## Saccharomyces cerevisiae RIB2 – Bifunctional protein RIB2

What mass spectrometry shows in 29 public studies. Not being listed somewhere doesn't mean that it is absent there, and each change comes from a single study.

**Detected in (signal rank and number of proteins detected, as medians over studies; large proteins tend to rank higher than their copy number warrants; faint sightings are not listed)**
cultured cells | no. 2200 of 3800 (28 studies, middle half 1900 to 2600)

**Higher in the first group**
42 °C for 30 min vs 25 °C, Hsf1-depleted Msn2/4-deleted cells — Saccharomyces cerevisiae anchor-away strain cells — 2x (n=3)

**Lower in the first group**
42 °C for 60 min vs 25 °C, Hsf1-depleted Msn2/4-deleted cells — Saccharomyces cerevisiae cells — quantified only in Mutant soluble 25C (n=3)